== Paenarthrobacter nicotinovorans pAO1 whole-cell proteome, pooled across growth on citrate, nicotine, or both ==

Paenarthrobacter nicotinovorans (formerly Arthrobacter nicotinovorans) is a soil bacterium that can live on nicotine thanks to catabolic enzymes encoded on its pAO1 megaplasmid. Cells were grown in a mineral medium with citrate, nicotine, or both as the carbon source, and cell-free lysates from all conditions are combined here. No finished genome was available, so proteins were matched against the close relative Paenarthrobacter aurescens TC1, a draft P. nicotinovorans genome and the pAO1 sequence. Some gene names therefore come from the relative.

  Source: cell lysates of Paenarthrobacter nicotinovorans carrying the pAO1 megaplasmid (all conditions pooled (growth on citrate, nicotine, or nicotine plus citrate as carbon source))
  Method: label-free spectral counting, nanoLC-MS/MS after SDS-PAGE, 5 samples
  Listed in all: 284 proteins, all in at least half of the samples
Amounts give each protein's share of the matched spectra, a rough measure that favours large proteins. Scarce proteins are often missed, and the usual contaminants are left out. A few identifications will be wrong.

1. atpD (ATP synthase subunit beta) [A1R7V3] [5.1%]
2. groL (60 kDa chaperonin) [A0A175J114] [3.5%]
3. rpoB (DNA-directed RNA polymerase subunit beta) [A0A175J0S4] [2.9%]
4. tuf (Elongation factor Tu) [A1R8U9] [2.7%]
5. rpsB (30S ribosomal protein S2) [A0A175J2F1] [2.5%]
6. atpA (ATP synthase subunit alpha) [A1R7V5] [2.5%]
7. CVCC1112_2815 (Aconitate hydratase) [A0A175J7I0] [1.9%]
8. eno (Enolase) [A0A175J2Z7] [1.8%]
9. CVCC1112_294 (Catalase) [A0A175J0M2] [1.4%]
10. rpsI (30S ribosomal protein S9) [A0A175J0Y7] [1.4%]
11. atpH (ATP synthase subunit delta) [A0A175J1Z4] [1.3%]
12. dnaK (Chaperone protein DnaK) [A1RAM1] [1.3%]
13. CVCC1112_3295 (Glutamine synthetase) [A1R5J2] [1.2%]
14. pnp (Polyribonucleotide nucleotidyltransferase) [A0A175J953] [1.1%]
15. rplL (50S ribosomal protein L7/L12) [A0A175J0X1] [1.1%]
16. deaD (ATP-dependent RNA helicase DeaD) [A0A175J0L9] [1.1%]
17. CVCC1112_548 (ABC transporter substrate-binding protein) [A0A175J1W4] [1%]
18. carB (Carbamoyl phosphate synthase large chain) [A1R6Z3] [1%]
19. rplE (50S ribosomal protein L5) [A0A175J0X0] [0.98%]
20. atpF (ATP synthase subunit b) [A0A175J205] [0.97%]
21. CVCC1112_1205 (Isocitrate dehydrogenase) [A0A175J322] [0.96%]
22. rpoA (DNA-directed RNA polymerase subunit alpha) [A1R8R5] [0.93%]
23. rho (Transcription termination factor Rho) [A0A175J1Z5] [0.84%]
24. coxG (ORF235) [Q93NG2] [0.82%]
25. rpsG (Small ribosomal subunit protein uS7) [A1R8V1] [0.79%]
26. Q93NG4 (Hypothetical polyketide cyclase) [0.78%]
27. CVCC1112_1711 (ABC transporter ATP-binding protein) [A1R7B5] [0.76%]
28. ilvC (Ketol-acid reductoisomerase (NADP(+))) [A0A175J295] [0.76%]
29. CVCC1112_1742 (Glyceraldehyde-3-phosphate dehydrogenase) [A0A175J4L5] [0.76%]
30. fumC (Fumarate hydratase class II) [A1R4B9] [0.75%]
31. fusA (Elongation factor G) [A1R8V0] [0.73%]
32. CVCC1112_753 (Alpha-ketoglutarate decarboxylase) [A1R7Z1] [0.73%]
33. CVCC1112_1850 (Uncharacterized protein) [A0A175J503] [0.72%]
34. nusG (Transcription termination/antitermination protein NusG) [A1R8W3] [0.7%]
35. rplJ (50S ribosomal protein L10) [A0A175J0U6] [0.66%]
36. guaA (GMP synthase [glutamine-hydrolyzing]) [A0A175J1R5] [0.65%]
37. nbr (NAD(P)H-Nicotine Blue (4,4',5,5'-tetrahydroxy-3,3'-diazadiphenoquinone-(2,2')) Oxidoreductase) [Q8GAJ2] [0.64%]
38. valS (Valine--tRNA ligase) [A0A175J4G9] [0.64%]
39. CVCC1112_4415 (Fructose-bisphosphate aldolase) [A0A175JC14] [0.63%]
40. guaB (Inosine-5'-monophosphate dehydrogenase) [A0A175J1Q6] [0.63%]
41. CVCC1112_3871 (ATP-dependent Clp protease ATP-binding protein) [A1R177] [0.62%]
42. pdxS (Pyridoxal 5'-phosphate synthase subunit PdxS) [A0A175J482] [0.61%]
43. glyQS (Glycine--tRNA ligase) [A0A175J2C3] [0.6%]
44. CVCC1112_1361 (30S ribosomal protein S1) [A1R6F0] [0.59%]
45. rplQ (Large ribosomal subunit protein bL17) [A1R8R4] [0.59%]
46. sucC (Succinate--CoA ligase) [A0A175JA53] [0.57%]
47. gltX (Glutamate--tRNA ligase) [A1R7K6] [0.57%]
48. AAur_3365 (CRP-like cAMP-activated global transcriptional regulator) [A1R9Z9] [0.54%]
49. CVCC1112_1193 (Sugar ABC transporter substrate-binding protein) [A0A175J316] [0.54%]
50. rpsE (Small ribosomal subunit protein uS5) [A1R8S9] [0.53%]
51. dhpH (2,6-dihydroxypyridine 3-monooxygenase) [Q93NG3] [0.52%]
52. argG (Argininosuccinate synthase) [A0A175J8R4] [0.52%]
53. glmS (Glutamine--fructose-6-phosphate aminotransferase [isomerizing]) [A0A175J109] [0.52%]
54. Q93NG6 (2,6-dihydropseudooxynicotine hydrolase) [0.51%]
55. rplF (50S ribosomal protein L6) [A0A175J0V6] [0.51%]
56. CVCC1112_2779 (Dihydrolipoamide acetyltransferase component of pyruvate dehydrogenase complex) [A1R5K3] [0.51%]
57. aroC (Chorismate synthase) [A0A175J455] [0.49%]
58. CVCC1112_1682 (Ribonuclease E) [A1R791] [0.49%]
59. CVCC1112_3347 (Pyruvate carboxylase) [A0A175J9R5] [0.49%]
60. CVCC1112_552 (ABC transporter ATP-binding protein) [A0A175J1B4] [0.49%]
61. atpG (ATP synthase gamma chain) [A0A175J212] [0.48%]
62. CVCC1112_2039 (Integration host factor) [A1RB17] [0.47%]
63. CVCC1112_694 (Dehydrogenase) [A1R831] [0.46%]
64. mao (4-methylaminobutanoate oxidase (methylamine-forming)) [Q8GAJ0] [0.46%]
65. rplY (50S ribosomal protein L25) [A1R4G3] [0.45%]
66. CVCC1112_3960 (Sugar ABC transporter ATP-binding protein) [A0A175JAZ9] [0.42%]
67. tig (Trigger factor) [A1R7A5] [0.42%]
68. alaS (Alanine--tRNA ligase) [A0A175J4B3] [0.41%]
69. AAur_1845 (Transcriptional regulatory protein PdtaR) [A1R5T4] [0.41%]
70. rplA (50S ribosomal protein L1) [A0A175J0T5] [0.4%]
71. CVCC1112_1407 (Iron ABC transporter ATP-binding protein) [A0A175J499] [0.39%]
72. CVCC1112_2717 (Aspartokinase) [A1R2K3] [0.39%]
73. acsA (Acetyl-coenzyme A synthetase) [A1R9Y7] [0.38%]
74. rplV (Large ribosomal subunit protein uL22) [A1R8U0] [0.38%]
75. groS (10 kDa chaperonin) [A0A175J158] [0.37%]
76. CVCC1112_1849 (Peptidyl-prolyl cis-trans isomerase) [A0A175J530] [0.36%]
77. CVCC1112_1161 (Succinate dehydrogenase flavoprotein subunit) [A1R467] [0.35%]
78. CVCC1112_1610 [A0A175J4C2] [0.34%]
79. rpoC (DNA-directed RNA polymerase subunit beta') [A1R8V3] [0.34%]
80. CVCC1112_3626 (DtxR family transcriptional regulator) [A0A175J9U6] [0.34%]
81. clpB (Chaperone protein ClpB) [A1RAG2] [0.32%]
82. pheT (Phenylalanine--tRNA ligase beta subunit) [A0A175J8K1] [0.32%]
83. ychF (Ribosome-binding ATPase YchF) [A1R8F5] [0.31%]
84. proS (Proline--tRNA ligase) [A1R508] [0.31%]
85. CVCC1112_3313 (Cell division protein) [A0A175J9C5] [0.3%]
86. rpmC (50S ribosomal protein L29) [A1R8T7] [0.3%]
87. CVCC1112_1383 (Glyceraldehyde-3-phosphate dehydrogenase) [A0A175J3S4] [0.3%]
88. kdhA (6-hydroxypseudooxynicotine dehydrogenase complex subunit alpha) [O87681] [0.3%]
89. CVCC1112_1427 (Iron ABC transporter ATP-binding protein) [A1R6K7] [0.29%]
90. CVCC1112_2866 (Pyruvate kinase) [A1R5T3] [0.29%]
91. CVCC1112_503 (UTP--glucose-1-phosphate uridylyltransferase) [A0A175J150] [0.28%]
92. CVCC1112_1171 (Exodeoxyribonuclease III) [A0A175J332] [0.28%]
93. CVCC1112_1751 (6-phosphogluconate dehydrogenase, decarboxylating) [A0A175J4S5] [0.28%]
94. CVCC1112_953 (Glycosyltransferase) [A1R4T5] [0.27%]
95. coxD (ORF297) [Q93NG0] [0.27%]
96. CVCC1112_585 (Xaa-Pro aminopeptidase) [A0A175J1B2] [0.27%]
97. rpsH (Small ribosomal subunit protein uS8) [A1R8T2] [0.26%]
98. tsf (Elongation factor Ts) [A1R4W0] [0.26%]
99. rplT (50S ribosomal protein L20) [A0A175J8K9] [0.26%]
100. dapD (2,3,4,5-tetrahydropyridine-2,6-dicarboxylate N-succinyltransferase) [A0A175J190] [0.26%]
101. rplU (50S ribosomal protein L21) [A1R789] [0.25%]
102. CVCC1112_1868 [A0A175J559] [0.25%]
103. CVCC1112_569 (ABC transporter substrate-binding protein) [A0A175J1C0] [0.25%]
104. purL (Phosphoribosylformylglycinamidine synthase subunit PurL) [A1R2H3] [0.25%]
105. CVCC1112_3782 (Dihydrolipoamide acetyltransferase component of pyruvate dehydrogenase complex) [A0A175JAI6] [0.24%]
106. rplK (Large ribosomal subunit protein uL11) [A1R8W2] [0.24%]
107. gyrB (DNA gyrase subunit B) [A0A175J5J9] [0.24%]
108. rph (Ribonuclease PH) [A0A175J2N2] [0.24%]
109. rpoD (RNA polymerase sigma factor SigA) [A1R5K9] [0.24%]
110. CVCC1112_618 (Amino acid ABC transporter) [A0A175J238] [0.24%]
111. CVCC1112_1608 (Histidine--tRNA ligase) [A0A175J4E4] [0.24%]
112. ispG (4-hydroxy-3-methylbut-2-en-1-yl diphosphate synthase (flavodoxin)) [A1R501] [0.23%]
113. ftsZ (Cell division protein FtsZ) [A1R5G1] [0.23%]
114. purD (Phosphoribosylamine--glycine ligase) [A1RA17] [0.23%]
115. CVCC1112_3379 (CTP synthase) [A1R5A6] [0.23%]
116. CVCC1112_1358 (DNA polymerase I) [A0A175J3P3] [0.22%]
117. CVCC1112_804 (Uncharacterized protein) [A0A175J235] [0.22%]
118. hisA (1-(5-phosphoribosyl)-5-[(5-phosphoribosylamino)methylideneamino] imidazole-4-carboxamide isomerase) [A0A175J8M8] [0.22%]
119. ftsH (ATP-dependent zinc metalloprotease FtsH) [A0A175J9W7] [0.21%]
120. CVCC1112_554 (GTP-binding protein TypA) [A0A175J180] [0.21%]
121. prs (Ribose-phosphate pyrophosphokinase) [A1R4G2] [0.21%]
122. dapA (4-hydroxy-tetrahydrodipicolinate synthase) [A0A175J8P4] [0.21%]
123. CVCC1112_2044 [A0A175J5E5] [0.21%]
124. rpsR (Small ribosomal subunit protein bS18) [A1RC68] [0.2%]
125. CVCC1112_1494 (SPFH domain / Band 7 family protein) [A1R6S0] [0.2%]
126. CVCC1112_1747 (Cysteine synthase) [A1R7D3] [0.2%]
127. rpsQ (30S ribosomal protein S17) [A1R8T6] [0.2%]
128. Q93NG1 (2-oxoglutaramate amidase) [0.2%]
129. glyA (Serine hydroxymethyltransferase) [A0A175J3N2] [0.2%]
130. CVCC1112_239 (ABC transporter substrate-binding protein) [A1R992] [0.19%]
131. glmU (Bifunctional protein GlmU) [A0A175J2M7] [0.19%]
132. ffh (Signal recognition particle protein) [A1R7H2] [0.19%]
133. CVCC1112_693 (Aminotransferase DegT) [A1R832] [0.19%]
134. CVCC1112_3963 (DSBA oxidoreductase) [A0A175JB99] [0.19%]
135. AAur_0289 (Putative DNA-binding stress response protein, Dps family) [A1R1J7] [0.19%]
136. CVCC1112_1079 (Succinate-semialdehyde dehydrogenase) [A1R4F1] [0.19%]
137. CVCC1112_1382 (Superoxide dismutase) [A0A175J3J8] [0.19%]
138. rpmG (Large ribosomal subunit protein bL33) [A1RB23] [0.19%]
139. rpsC (Small ribosomal subunit protein uS3) [A1R8T9] [0.18%]
140. CVCC1112_1104 (Fructose-1,6-bisphosphatase) [A1R4C2] [0.18%]
141. AAur_0551 (Sugar phosphatase/hydrolase of the HAD superfamily) [A1R297] [0.18%]
142. rpsM (Small ribosomal subunit protein uS13) [A1R8R7] [0.18%]
143. CVCC1112_127 (Enoyl-CoA hydratase) [A1R9N0] [0.17%]
144. rplX (Large ribosomal subunit protein uL24) [A1R8T4] [0.17%]
145. tyrS (Tyrosine--tRNA ligase) [A0A175J8H8] [0.17%]
146. tal (Transaldolase) [A0A175J3K8] [0.17%]
147. CVCC1112_608 (Chlorite dismutase) [A0A175J227] [0.17%]
148. nadE (NH(3)-dependent NAD(+) synthetase) [A1R265] [0.17%]
149. rpsF (Small ribosomal subunit protein bS6) [A1RC70] [0.17%]
150. CVCC1112_3293 (Membrane protein) [A0A175J9A5] [0.16%]
151. purQ (Phosphoribosylformylglycinamidine synthase subunit PurQ) [A1R2H4] [0.16%]
152. CVCC1112_4222 (ABC transporter substrate-binding protein) [A0A175JBP9] [0.16%]
153. CVCC1112_1056 (Proteinase inhibitor I25 cystatin) [A0A175J2L9] [0.16%]
154. secA (Protein translocase subunit SecA) [A0A175J1N2] [0.16%]
155. AAur_2121 (Oxidoreductase, short chain dehydrogenase/reductase family) [A1R6K3] [0.15%]
156. clpP (ATP-dependent Clp protease proteolytic subunit) [A0A175J4F3] [0.15%]
157. purA (Adenylosuccinate synthetase) [A1R2A8] [0.15%]
158. rpmA (Large ribosomal subunit protein bL27) [A1R788] [0.15%]
159. adk (Adenylate kinase) [A1R8S5] [0.14%]
160. CVCC1112_1484 (Peptidyl-prolyl cis-trans isomerase) [A0A175J3U8] [0.14%]
161. carA (Carbamoyl-phosphate synthase small chain) [A0A175J445] [0.14%]
162. argH (Argininosuccinate lyase) [A1R592] [0.14%]
163. CVCC1112_2598 (Peroxiredoxin) [A0A175J7A4] [0.14%]
164. CVCC1112_210 (2-oxoisovalerate dehydrogenase subunit beta) [A1R9E3] [0.14%]
165. rplM (Large ribosomal subunit protein uL13) [A1R8Q2] [0.14%]
166. aspS (Aspartate--tRNA(Asp/Asn) ligase) [A1R716] [0.14%]
167. upp (Uracil phosphoribosyltransferase) [A0A175J6D6] [0.13%]
168. rpsJ (Small ribosomal subunit protein uS10) [A1R8U6] [0.13%]
169. infC (Translation initiation factor IF-3) [A1R566] [0.13%]
170. CVCC1112_777 (Threonine synthase) [A1R7W9] [0.13%]
171. CVCC1112_878 (Acetolactate synthase) [A1R7M0] [0.13%]
172. pepA (Probable cytosol aminopeptidase) [A0A175J7S6] [0.13%]
173. hisG (ATP phosphoribosyltransferase) [A1R5S0] [0.12%]
174. ssb (Single-stranded DNA-binding protein) [A1RC69] [0.12%]
175. rpsP (30S ribosomal protein S16) [A1R7G6] [0.12%]
176. thrS (Threonine--tRNA ligase) [A1R735] [0.12%]
177. CVCC1112_560 (Citrate synthase) [A1R8E4] [0.12%]
178. CVCC1112_776 (Homoserine dehydrogenase) [A1R7X0] [0.12%]
179. ndhM (Nicotine 6-hydroxylase medium subunit) [Q59127] [0.12%]
180. rpsO (30S ribosomal protein S15) [A0A175J8R9] [0.12%]
181. infB (Translation initiation factor IF-2) [A1R516] [0.12%]
182. lipA (Lipoyl synthase) [A0A175J7R6] [0.12%]
183. CVCC1112_883 (ABC transporter) [A0A175J269] [0.11%]
184. CVCC1112_1323 (Guanidinobutyrase) [A1R3N4] [0.11%]
185. CVCC1112_1405 (ABC transporter permease) [A0A175J3M0] [0.11%]
186. purM (Phosphoribosylformylglycinamidine cyclo-ligase) [A0A175J627] [0.11%]
187. pyrD (Dihydroorotate dehydrogenase (quinone)) [A0A175J452] [0.11%]
188. CVCC1112_538 (Betaine/glycine ABC transporter substrate-binding protein) [A1R8G2] [0.11%]
189. CVCC1112_3304 (Polyphosphate glucokinase) [A0A175J8X6] [0.11%]
190. CVCC1112_1404 (Fe-S cluster assembly protein SufB) [A1R6I6] [0.1%]
191. CVCC1112_250 (Sulfate adenylyltransferase) [A1R980] [0.1%]
192. AAur_3054 (UPF0234 protein AAur_3054) [A1R943] [0.1%]
193. obg (GTPase Obg) [A1R787] [0.1%]
194. CVCC1112_3167 (DNA helicase) [A1R596] [0.098%]
195. AAur_2084 (Nucleotide-binding protein AAur_2084) [A1R6G6] [0.098%]
196. rplB (Large ribosomal subunit protein uL2) [A1R8U2] [0.096%]
197. AAur_2300 (Probable transcriptional regulatory protein AAur_2300) [A1R727] [0.096%]
198. AAur_3064 (aldehyde dehydrogenase (NAD(+))) [A1R953] [0.096%]
199. recA (Protein RecA) [A1R548] [0.094%]
200. pyrC (Dihydroorotase) [A1R6Z6] [0.09%]
201. sucD (Succinate--CoA ligase) [A1R3M1] [0.088%]
202. CVCC1112_1652 (Ribonucleoside-diphosphate reductase subunit beta) [A1R763] [0.088%]
203. trpS (Tryptophan--tRNA ligase) [A1R460] [0.087%]
204. CVCC1112_952 (O-acetylhomoserine aminocarboxypropyltransferase) [A1R4T6] [0.085%]
205. argC (N-acetyl-gamma-glutamyl-phosphate reductase) [A1R585] [0.085%]
206. CVCC1112_1393 (Transketolase) [A1R6H9] [0.085%]
207. argB (Acetylglutamate kinase) [A1R587] [0.084%]
208. CVCC1112_3365 (Chromosome partitioning protein ParA) [A0A175J927] [0.084%]
209. CVCC1112_807 (ABC transporter) [A1R7U0] [0.08%]
210. rsmH (Ribosomal RNA small subunit methyltransferase H) [A1R5F0] [0.079%]
211. CVCC1112_1162 (Succinate dehydrogenase iron-sulfur subunit) [A1R466] [0.079%]
212. mltG (Endolytic murein transglycosylase) [A1R707] [0.078%]
213. AAur_2173 (tRNA (adenine(58)-N(1))-methyltransferase catalytic subunit TRM61 C-terminal domain-containing protein) [A1R6Q3] [0.077%]
214. CVCC1112_692 (Acetylglucosamine-1-phosphate uridylyltransferase) [A1R833] [0.077%]
215. CVCC1112_3401 (Hydrolase) [A1R148] [0.076%]
216. CVCC1112_2290 (Phosphomethylpyrimidine kinase) [A0A175J695] [0.075%]
217. leuA (2-isopropylmalate synthase) [A1R6V4] [0.073%]
218. glpK (Glycerol kinase) [A0A175J484] [0.073%]
219. CVCC1112_1102 (Mannose-6-phosphate isomerase) [A0A175J2W0] [0.072%]
220. mqo (Probable malate:quinone oxidoreductase) [A1R7M9] [0.072%]
221. CVCC1112_871 (MarR family transcriptional regulator) [A0A175J285] [0.07%]
222. CVCC1112_351 (Aldolase) [A1R900] [0.07%]
223. CVCC1112_3532 (Phosphoenolpyruvate synthase) [A0A175J9T9] [0.069%]
224. CVCC1112_360 (Aspartate-semialdehyde dehydrogenase) [A1R8Z0] [0.067%]
225. zwf (Glucose-6-phosphate 1-dehydrogenase) [A1R6H6] [0.067%]
226. CVCC1112_1272 (Glycosidase) [A1R3U4] [0.067%]
227. CVCC1112_251 (Sulfate adenylyltransferase subunit 1) [A1R979] [0.065%]
228. proA (Gamma-glutamyl phosphate reductase) [A0A175J4D6] [0.065%]
229. CVCC1112_3657 (Pyruvate dehydrogenase E1 component) [A1R7E9] [0.064%]
230. CVCC1112_3395 (Dihydropteroate synthase) [A1R156] [0.064%]
231. CVCC1112_3334 (Uncharacterized protein) [A0A175J906] [0.064%]
232. CVCC1112_1651 (Iron ABC transporter substrate-binding protein) [A0A175J4G6] [0.064%]
233. hpf (Ribosome hibernation promoting factor) [A1R846] [0.064%]
234. ndhL (Nicotine 6-hydroxylase large subunit) [Q93NH5] [0.064%]
235. CVCC1112_211 (Dihydrolipoamide acetyltransferase component of pyruvate dehydrogenase complex) [A1R9E2] [0.064%]
236. CVCC1112_1615 (Preprotein translocase subunit YajC) [A1R723] [0.063%]
237. panB (3-methyl-2-oxobutanoate hydroxymethyltransferase) [A1R5H8] [0.063%]
238. dut (Deoxyuridine 5'-triphosphate nucleotidohydrolase) [A0A175J890] [0.063%]
239. polA (DNA polymerase I) [A1R6E7] [0.062%]
240. CVCC1112_4189 (GntR family transcriptional regulator) [A1R232] [0.062%]
241. CVCC1112_858 (Nicotinate-nucleotide pyrophosphorylase) [A1R7P1] [0.059%]
242. CVCC1112_695 (UDP-galactopyranose mutase) [A1R830] [0.057%]
243. CVCC1112_3627 (Phosphoserine aminotransferase) [A0A175JAK3] [0.052%]
244. gpmA (2,3-bisphosphoglycerate-dependent phosphoglycerate mutase) [A0A175J6H5] [0.052%]
245. CVCC1112_636 (Electron transfer flavoprotein subunit alpha) [A0A175J1G3] [0.051%]
246. CVCC1112_589 (DNA helicase) [A1R8B9] [0.051%]
247. nusA (Transcription termination/antitermination protein NusA) [A0A175J8S2] [0.048%]
248. dnaJ (Chaperone protein DnaJ) [A1R6W3] [0.048%]
249. topA (DNA topoisomerase 1) [A1R9W8] [0.047%]
250. CVCC1112_354 (UPF0336 protein CVCC1112_354) [A1R8Z7] [0.047%]
251. CVCC1112_1759 (IclR family transcriptional regulator) [A0A175J4T3] [0.046%]
252. CVCC1112_890 (Branched-chain-amino-acid aminotransferase) [A0A175J289] [0.046%]
253. leuS (Leucine--tRNA ligase) [A1R6X5] [0.046%]
254. pfkA (ATP-dependent 6-phosphofructokinase) [A1R8X2] [0.044%]
255. CVCC1112_1369 (N-acetyltransferase GCN5) [A0A175J3P5] [0.044%]
256. CVCC1112_1444 (Acetyl-CoA acetyltransferase) [A1R6M1] [0.042%]
257. CVCC1112_1158 (Mannose-1-phosphate guanylyltransferase) [A0A175J3K7] [0.042%]
258. CVCC1112_3780 (Pyruvate dehydrogenase) [A0A175JAG9] [0.042%]
259. CVCC1112_606 (Uroporphyrinogen decarboxylase) [A0A175J1D6] [0.042%]
260. CVCC1112_1391 (Glucose-6-phosphate isomerase) [A1R6H7] [0.041%]
261. CVCC1112_732 (Cell division protein FtsE) [A1R810] [0.04%]
262. CVCC1112_616 (Peptide ABC transporter ATP-binding protein) [A0A175J1E3] [0.04%]
263. uvrA (UvrABC system protein A) [A1R6G2] [0.04%]
264. trpD (Anthranilate phosphoribosyltransferase) [A0A175J3Y3] [0.038%]
265. CVCC1112_2143 (4-amino-4-deoxychorismate lyase) [A1RAS9] [0.037%]
266. CVCC1112_1704 (Aminopeptidase N) [A0A175J4G8] [0.037%]
267. CVCC1112_2439 (CarD family transcriptional regulator) [A1R379] [0.037%]
268. rplI (Large ribosomal subunit protein bL9) [A1RC67] [0.036%]
269. gatB (Aspartyl/glutamyl-tRNA(Asn/Gln) amidotransferase subunit B) [A1R4R2] [0.034%]
270. menG (Demethylmenaquinone methyltransferase) [A0A175J0C8] [0.034%]
271. pheS (Phenylalanine--tRNA ligase alpha subunit) [A1R577] [0.034%]
272. CVCC1112_1422 (3-oxoacyl-ACP reductase) [A0A175J3N8] [0.034%]
273. CVCC1112_2405 (Oxidoreductase) [A1R335] [0.032%]
274. pepP (Xaa-Pro aminopeptidase I) [A1R8C3] [0.028%]
275. CVCC1112_4111 (Malate dehydrogenase) [A0A175JBL3] [0.028%]
276. CVCC1112_561 (UDP-glucose 4-epimerase) [A1R8E3] [0.028%]
277. CVCC1112_1691 (Oxidoreductase) [A1R798] [0.027%]
278. CVCC1112_151 (Phenylacetate-CoA oxygenase subunit PaaI) [A1R9K9] [0.026%]
279. hemH (Ferrochelatase) [A1R8A2] [0.026%]
280. CVCC1112_2808 (Uncharacterized protein) [A0A175J7X6] [0.026%]
281. CVCC1112_1074 (Deoxyribonuclease) [A1R4F5] [0.024%]
282. CVCC1112_2833 (Sulfurtransferase) [A1R5Q4] [0.024%]
283. CVCC1112_2067 (LacI family transcription regulator) [A1RAY7] [0.024%]
284. CVCC1112_2003 (Phosphonomutase) [A1RBW0] [0.018%]

The most abundant proteins are those expected of a growing bacterium: ATP synthase subunits, the GroEL chaperonin, elongation factor Tu, RNA polymerase and ribosomal proteins, along with central carbon enzymes such as aconitase, enolase and isocitrate dehydrogenase. Several pAO1-encoded nicotine-pathway proteins are among the better-represented ones, including the hypothetical polyketide cyclase, nicotine blue oxidoreductase (nbr) and 2,6-dihydroxypyridine 3-monooxygenase. Values are each protein's share of the total spectral counts, not absolute amounts. Because the citrate-only cultures are pooled with the nicotine cultures, levels of nicotine-induced enzymes are an average over conditions.